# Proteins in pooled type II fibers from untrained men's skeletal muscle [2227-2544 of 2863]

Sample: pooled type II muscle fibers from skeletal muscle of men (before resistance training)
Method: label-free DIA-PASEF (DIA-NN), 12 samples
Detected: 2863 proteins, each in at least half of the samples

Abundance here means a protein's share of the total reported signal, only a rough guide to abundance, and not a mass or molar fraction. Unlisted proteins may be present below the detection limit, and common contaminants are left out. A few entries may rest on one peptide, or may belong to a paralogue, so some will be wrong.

gene_name,description,amount (ppm)
GSTM4,Glutathione S-transferase Mu 4,17
DNAJC11,DnaJ homolog subfamily C member 11,17
DTYMK,Thymidylate kinase,17
ATG3,Ubiquitin-like-conjugating enzyme ATG3,17
NONO,Non-POU domain-containing octamer-binding protein,17
ZYX,Zyxin,17
RRM2B,Ribonucleoside-diphosphate reductase subunit M2 B,17
MANF,Mesencephalic astrocyte-derived neurotrophic factor,17
SHOC2,Leucine-rich repeat protein SHOC-2,17
SERPINB9,Serpin B9,17
CALCOCO2,Calcium-binding and coiled-coil domain-containing protein 2,17
ADH1C,Alcohol dehydrogenase 1C,17
PTPN23,Tyrosine-protein phosphatase non-receptor type 23,17
MAPDA,N6-Methyl-AMP deaminase,17
TIGAR,"Fructose-2,6-bisphosphatase TIGAR",17
CTSH,Pro-cathepsin H,17
RPL3L,Ribosomal protein uL3-like,17
GIT2,ARF GTPase-activating protein GIT2,17
MRPL43,Large ribosomal subunit protein mL43,17
BABAM2,BRISC and BRCA1-A complex member 2,17
TMSB4X,Thymosin beta-4,16
SELENOO,"Protein adenylyltransferase SelO, mitochondrial",16
NCKAP1,Nck-associated protein 1,16
DAP3,Small ribosomal subunit protein mS29,16
NIBAN2,Protein Niban 2,16
SSPN,Sarcospan,16
SNF8,Vacuolar-sorting protein SNF8,16
UBE2H,Ubiquitin-conjugating enzyme E2 H,16
SFXN1,Sideroflexin-1,16
ARHGDIB,Rho GDP-dissociation inhibitor 2,16
CBX1,Chromobox protein homolog 1,16
DDI2,Protein DDI1 homolog 2,16
GATD1,Glutamine amidotransferase-like class 1 domain-containing protein 1,16
CORO1C,Coronin-1C,16
VPS45,Vacuolar protein sorting-associated protein 45,16
LGALS3BP,Galectin-3-binding protein,16
PPP6R3,Serine/threonine-protein phosphatase 6 regulatory subunit 3,16
CSMD3,CUB and sushi domain-containing protein 3,16
UBE4A,Ubiquitin conjugation factor E4 A,16
EIF2A,Eukaryotic translation initiation factor 2A,16
SMAD2,Mothers against decapentaplegic homolog 2,16
GPC1,Glypican-1,16
DUSP13A,Dual specificity protein phosphatase 13A,16
SAE1,SUMO-activating enzyme subunit 1,16
ABCB7,"Iron-sulfur clusters transporter ABCB7, mitochondrial",16
RABEP1,Rab GTPase-binding effector protein 1,16
MRPS31,Small ribosomal subunit protein mS31,16
SNX9,Sorting nexin-9,16
CDV3,Protein CDV3 homolog,16
DYNLT1,Dynein light chain Tctex-type 1,16
UQCC3,Ubiquinol-cytochrome-c reductase complex assembly factor 3,16
SPRYD4,SPRY domain-containing protein 4,16
DNAJC7,DnaJ homolog subfamily C member 7,16
NARS2,Asparaginyl-tRNA synthetase,16
FKBP7,Peptidyl-prolyl cis-trans isomerase FKBP7,16
RHOG,Rho-related GTP-binding protein RhoG,16
AKT2,RAC-beta serine/threonine-protein kinase,16
CNN1,Calponin-1,16
KCNJ11,ATP-sensitive inward rectifier potassium channel 11,16
AP2A1,AP-2 complex subunit alpha-1,16
PDCL3,Phosducin-like protein 3,15
CCDC90B,"Coiled-coil domain-containing protein 90B, mitochondrial",15
SEPTIN9,Septin-9,15
RPS6KB1,Ribosomal protein S6 kinase beta-1,15
CHD2,Chromodomain-helicase-DNA-binding protein 2,15
SRP9,Signal recognition particle 9 kDa protein,15
BMS1,Ribosome biogenesis protein BMS1 homolog,15
STRIP2,Striatin-interacting protein 2,15
SRA1,Steroid receptor RNA activator 1,15
RCSD1,CapZ-interacting protein,15
TMED1,Transmembrane emp24 domain-containing protein 1,15
CKAP4,Cytoskeleton-associated protein 4,15
CCDC47,PAT complex subunit CCDC47,15
EIF4B,Eukaryotic translation initiation factor 4B,15
CD2AP,CD2-associated protein,15
HECTD1,E3 ubiquitin-protein ligase HECTD1,15
EIF5B,Eukaryotic translation initiation factor 5B,15
FAM98B,Protein FAM98B,15
MAPRE3,Microtubule-associated protein RP/EB family member 3,15
C4orf54,Uncharacterized protein C4orf54,15
HGS,Hepatocyte growth factor-regulated tyrosine kinase substrate,15
SF3B6,Splicing factor 3B subunit 6,15
HTATSF1,17S U2 SnRNP complex component HTATSF1,15
SNRPGP15,Putative small nuclear ribonucleoprotein G-like protein 15,15
HSPA12A,Heat shock 70 kDa protein 12A,15
CD99L2,CD99 antigen-like protein 2,15
RPA3,Replication protein A 14 kDa subunit,15
HLA-C,"HLA class I histocompatibility antigen, C alpha chain",15
SERPIND1,Heparin cofactor 2,15
KPNA6,Importin subunit alpha-7,15
TUBG1,Tubulin gamma-1 chain,15
OXSM,"3-oxoacyl-[acyl-carrier-protein] synthase, mitochondrial",15
LAMA5,Laminin subunit alpha-5,15
SNX12,Sorting nexin-12,15
PRPF19,Pre-mRNA-processing factor 19,15
DEFA1,Neutrophil defensin 1,15
SERPINA7,Thyroxine-binding globulin,15
MRPL40,Large ribosomal subunit protein mL40,15
ADRM1,Proteasomal ubiquitin receptor ADRM1,15
MYH10,Myosin-10,15
CTSA,Lysosomal protective protein,15
SLC25A24,Mitochondrial adenyl nucleotide antiporter SLC25A24,15
SSU72,RNA polymerase II subunit A C-terminal domain phosphatase SSU72,15
ACAT2,"Acetyl-CoA acetyltransferase, cytosolic",15
PRMT7,Protein arginine N-methyltransferase 7,14
MAGOH,Protein mago nashi homolog,14
PRKN,E3 ubiquitin-protein ligase parkin,14
NOMO3,BOS complex subunit NOMO3,14
LTF,Lactotransferrin,14
WASHC5,WASH complex subunit 5,14
NAA10,N-alpha-acetyltransferase 10,14
NFIC,Nuclear factor 1 C-type,14
DYRK1A,Dual specificity tyrosine-phosphorylation-regulated kinase 1A,14
RAB18,Ras-related protein Rab-18,14
HMGB2,High mobility group protein B2,14
CHID1,Chitinase domain-containing protein 1,14
PTGES3L,Putative protein PTGES3L,14
GATC,"Glutamyl-tRNA(Gln) amidotransferase subunit C, mitochondrial",14
HMOX1,Heme oxygenase 1,14
UBA6,Ubiquitin-like modifier-activating enzyme 6,14
TIMM21,Mitochondrial import inner membrane translocase subunit Tim21,14
PICALM,Phosphatidylinositol-binding clathrin assembly protein,14
ARF5,ADP-ribosylation factor 5,14
TAB1,TGF-beta-activated kinase 1 and MAP3K7-binding protein 1,14
SNRPC,U1 small nuclear ribonucleoprotein C,14
RPL23,Large ribosomal subunit protein uL14,14
ARPC5L,Actin-related protein 2/3 complex subunit 5-like protein,14
PRKCQ,Protein kinase C theta type,14
ACSF3,"Malonate--CoA ligase ACSF3, mitochondrial",14
EGFLAM,Pikachurin,14
RANGAP1,Ran GTPase-activating protein 1,14
PRRC1,Protein PRRC1,14
COPG2,Coatomer subunit gamma-2,14
TMEM256,Transmembrane protein 256,14
TYMP,Thymidine phosphorylase,14
DNAJB11,DnaJ homolog subfamily B member 11,14
UBR3,E3 ubiquitin-protein ligase UBR3,14
NEU3,Sialidase-3,14
TOMM20,Mitochondrial import receptor subunit TOM20 homolog,14
PRPF40A,Pre-mRNA-processing factor 40 homolog A,14
GBP2,Guanylate-binding protein 2,14
PON1,Serum paraoxonase/arylesterase 1,14
AASS,"Alpha-aminoadipic semialdehyde synthase, mitochondrial",14
RAB35,Ras-related protein Rab-35,14
CSPG4,Chondroitin sulfate proteoglycan 4,13
CLIC4,Chloride intracellular channel protein 4,13
SNX17,Sorting nexin-17,13
FLAD1,FAD synthase,13
CEFIP,Cardiac-enriched FHL2-interacting protein,13
MYH11,Myosin-11,13
MRPS18B,Small ribosomal subunit protein mS40,13
ABCF2,ATP-binding cassette sub-family F member 2,13
ASB14,Ankyrin repeat and SOCS box protein 14,13
EMC8,ER membrane protein complex subunit 8,13
VPS37C,Vacuolar protein sorting-associated protein 37C,13
LAMP1,Lysosome-associated membrane glycoprotein 1,13
SKIC3,Superkiller complex protein 3,13
CLASP1,CLIP-associating protein 1,13
HRAS,GTPase HRas,13
MRPL3,Large ribosomal subunit protein uL3m,13
TNFAIP2,Tumor necrosis factor alpha-induced protein 2,13
TMPO,"Lamina-associated polypeptide 2, isoforms beta/gamma",13
SETD3,Actin-histidine N-methyltransferase,13
RHAG,Ammonium transporter Rh type A,13
FAM98A,Protein FAM98A,13
PSPC1,Paraspeckle component 1,13
PANX1,Pannexin-1,13
ABCB10,"ATP-binding cassette sub-family B member 10, mitochondrial",13
LARP4,La-related protein 4,13
CMAS,N-acylneuraminate cytidylyltransferase,13
LARP1,La-related protein 1,13
ATG7,Ubiquitin-like modifier-activating enzyme ATG7,13
FNTB,Protein farnesyltransferase subunit beta,13
RALB,Ras-related protein Ral-B,13
SYAP1,Synapse-associated protein 1,13
PIGK,GPI-anchor transamidase,13
RNF7,RING-box protein 2,13
CCAR2,Cell cycle and apoptosis regulator protein 2,13
EIF3E,Eukaryotic translation initiation factor 3 subunit E,13
CTSZ,Cathepsin Z,13
PCNP,PEST proteolytic signal-containing nuclear protein,13
ZYG11B,Protein zyg-11 homolog B,13
BTF3,Transcription factor BTF3,13
SRPRB,Signal recognition particle receptor subunit beta,13
RHOT1,Mitochondrial Rho GTPase 1,13
EPB41L2,Band 4.1-like protein 2,13
SPARCL1,SPARC-like protein 1,13
RPL13A,Large ribosomal subunit protein uL13,13
FTO,Alpha-ketoglutarate-dependent dioxygenase FTO,13
PSPH,Phosphoserine phosphatase,13
LRRC14B,Leucine-rich repeat-containing protein 14B,13
HSBP1,Heat shock factor-binding protein 1,13
ZNFX1,NFX1-type zinc finger-containing protein 1,12
VAC14,Protein VAC14 homolog,12
GON7,EKC/KEOPS complex subunit GON7,12
ITGAV,Integrin alpha-V,12
CTTN,Src substrate cortactin,12
LMAN2,Vesicular integral-membrane protein VIP36,12
TPPP3,Tubulin polymerization-promoting protein family member 3,12
DDRGK1,DDRGK domain-containing protein 1,12
JPT2,Jupiter microtubule associated homolog 2,12
EPN1,Epsin-1,12
SH3BGRL,Adapter SH3BGRL,12
ACAD9,"Complex I assembly factor ACAD9, mitochondrial",12
TPRKB,EKC/KEOPS complex subunit TPRKB,12
TRIM21,E3 ubiquitin-protein ligase TRIM21,12
REXO2,"Oligoribonuclease, mitochondrial",12
AFM,Afamin,12
UQCC2,Ubiquinol-cytochrome c reductase complex assembly factor 2,12
DUSP22,Dual specificity protein phosphatase 22,12
RUSF1,RUS family member 1,12
POLR2B,DNA-directed RNA polymerase II subunit RPB2,12
THOC3,THO complex subunit 3,12
DFFA,DNA fragmentation factor subunit alpha,12
ALDH16A1,Aldehyde dehydrogenase family 16 member A1,12
PDK4,"[Pyruvate dehydrogenase (acetyl-transferring)] kinase isozyme 4, mitochondrial",12
OAT,"Ornithine aminotransferase, mitochondrial",12
LSM3,U6 snRNA-associated Sm-like protein LSm3,12
MIEF1,Mitochondrial ribosome and complex I assembly factor AltMIEF1,12
RPS29,Small ribosomal subunit protein uS14,12
ADGRE5,Adhesion G protein-coupled receptor E5,12
AP1M1,AP-1 complex subunit mu-1,12
MTRR,Methionine synthase reductase,12
ARPC1A,Actin-related protein 2/3 complex subunit 1A,12
COX11,"Cytochrome c oxidase assembly protein COX11, mitochondrial",12
DMAC1,Distal membrane-arm assembly complex protein 1,12
ITGA1,Integrin alpha-1,12
ATP1B4,Protein ATP1B4,12
HNRNPR,Heterogeneous nuclear ribonucleoprotein R,12
TGFB1I1,Transforming growth factor beta-1-induced transcript 1 protein,12
TCERG1,Transcription elongation regulator 1,12
UACA,Uveal autoantigen with coiled-coil domains and ankyrin repeats,12
MIF4GD,MIF4G domain-containing protein,12
ILF3,Interleukin enhancer-binding factor 3,12
EEFSEC,Selenocysteine-specific elongation factor,12
CBFB,Core-binding factor subunit beta,12
MRPS25,Small ribosomal subunit protein mS25,12
PPP1R14B,Protein phosphatase 1 regulatory subunit 14B,12
MRPL53,Large ribosomal subunit protein mL53,12
PIP4K2B,Phosphatidylinositol 5-phosphate 4-kinase type-2 beta,12
OSBPL11,Oxysterol-binding protein-related protein 11,12
POLR1B,DNA-directed RNA polymerase I subunit RPA2,12
COPB1,Coatomer subunit beta,12
FBLN2,Fibulin-2,12
GMPR2,GMP reductase 2,12
U2AF2,Splicing factor U2AF 65 kDa subunit,12
FGGY,FGGY carbohydrate kinase domain-containing protein,12
VPS37A,Vacuolar protein sorting-associated protein 37A,12
APOO,MICOS complex subunit MIC26,12
MYORG,Myogenesis-regulating glycosidase,12
AP4S1,AP-4 complex subunit sigma-1,12
RPS5,Small ribosomal subunit protein uS7,12
VAMP2,Vesicle-associated membrane protein 2,12
GMFB,Glia maturation factor beta,12
PLXDC2,Plexin domain-containing protein 2,12
GABARAP,Gamma-aminobutyric acid receptor-associated protein,11
PGPEP1,Pyroglutamyl-peptidase 1,11
DUSP13B,Dual specificity protein phosphatase 13B,11
HBG2,Hemoglobin subunit gamma-2,11
PTMS,Parathymosin,11
GUF1,"Translation factor GUF1, mitochondrial",11
SNX6,Sorting nexin-6,11
DYNC1I1,Cytoplasmic dynein 1 intermediate chain 1,11
RALY,RNA-binding protein Raly,11
SMU1,WD40 repeat-containing protein SMU1,11
CD34,Hematopoietic progenitor cell antigen CD34,11
GNL1,Guanine nucleotide-binding protein-like 1,11
COPB2,Coatomer subunit beta',11
RAB9B,Ras-related protein Rab-9B,11
ABLIM1,Actin-binding LIM protein 1,11
WBP2,WW domain-binding protein 2,11
RAB6A,Ras-related protein Rab-6A,11
SLC25A5,ADP/ATP translocase 2,11
SLC25A42,Mitochondrial coenzyme A transporter SLC25A42,11
EIF1AY,"Eukaryotic translation initiation factor 1A, Y-chromosomal",11
EPB42,Protein 4.2,11
ASPSCR1,Tether containing UBX domain for GLUT4,11
EIF1B,Eukaryotic translation initiation factor 1b,11
RGN,Regucalcin,11
RAB1A,Ras-related protein Rab-1A,11
MTOR,Serine/threonine-protein kinase mTOR,11
MPDU1,Mannose-P-dolichol utilization defect 1 protein,11
SRGAP3,SLIT-ROBO Rho GTPase-activating protein 3,11
CFHR1,Complement factor H-related protein 1,11
COL3A1,Collagen alpha-1(III) chain,11
CNIH4,Protein cornichon homolog 4,11
DHODH,"Dihydroorotate dehydrogenase (quinone), mitochondrial",11
MRPS35,Small ribosomal subunit protein mS35,11
TMX2,Thioredoxin-related transmembrane protein 2,11
C6orf136,Uncharacterized protein C6orf136,11
TTC1,Tetratricopeptide repeat protein 1,11
STX5,Syntaxin-5,11
VASP,Vasodilator-stimulated phosphoprotein,11
DHRS4,Dehydrogenase/reductase SDR family member 4,11
KMT2A,Histone-lysine N-methyltransferase 2A,11
SDCBP,Syntenin-1,11
USP19,Ubiquitin carboxyl-terminal hydrolase 19,11
CTF1,Cardiotrophin-1,11
ABHD5,1-acylglycerol-3-phosphate O-acyltransferase ABHD5,11
SRCIN1,SRC kinase signaling inhibitor 1,11
CBX3,Chromobox protein homolog 3,11
YME1L1,ATP-dependent zinc metalloprotease YME1L1,11
AGMAT,"Guanidino acid hydrolase, mitochondrial",11
AIP,AH receptor-interacting protein,11
GCLC,Glutamate--cysteine ligase catalytic subunit,11
RBM20,RNA-binding protein 20,11
WASHC2A,WASH complex subunit 2A,11
YARS2,"Tyrosine--tRNA ligase, mitochondrial",11
MIPEP,Mitochondrial intermediate peptidase,10
ABCC1,Multidrug resistance-associated protein 1,10
AGRN,Agrin,10
MKNK1,MAP kinase-interacting serine/threonine-protein kinase 1,10
GPC4,Glypican-4,10
TMUB1,Transmembrane and ubiquitin-like domain-containing protein 1,10
LRG1,Leucine-rich alpha-2-glycoprotein,10
RNF170,E3 ubiquitin-protein ligase RNF170,10
F12,Coagulation factor XII,10
NEDD4,E3 ubiquitin-protein ligase NEDD4,10